**TRIOBP TRIO and F-actin binding protein, Bos taurus**

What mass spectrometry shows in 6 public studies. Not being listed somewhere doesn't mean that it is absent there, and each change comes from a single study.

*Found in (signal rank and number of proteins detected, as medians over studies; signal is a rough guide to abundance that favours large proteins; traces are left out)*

* testis: rank 930 of 4400 (1 study)
* MDBK cells: rank 1100 of 3100 (1 study)
* MDBK cells (Bos taurus with Caprine alphaherpesvirus 1): rank 1100 of 3100 (1 study)
* arcuate nucleus: rank 2100 of 4300 (1 study)
* granulosa cells: rank 2400 of 4100 (1 study)
* kidney: rank 3000 of 5200 (1 study)

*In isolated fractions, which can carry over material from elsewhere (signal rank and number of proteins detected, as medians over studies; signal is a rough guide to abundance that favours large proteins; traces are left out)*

* endometrium, decellularized extracellular matrix: rank 250 of 1900 (1 study)
* oviduct, decellularized extracellular matrix: rank 330 of 2500 (1 study)
* ovarian medulla, decellularized extracellular matrix: rank 460 of 2200 (1 study)
* ovarian cortex, decellularized extracellular matrix: rank 430 of 1900 (1 study)

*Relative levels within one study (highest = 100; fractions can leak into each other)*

* endometrium decellularized extracellular matrix 100, oviduct decellularized extracellular matrix 85, ovarian medulla decellularized extracellular matrix 51, ovarian cortex decellularized extracellular matrix 49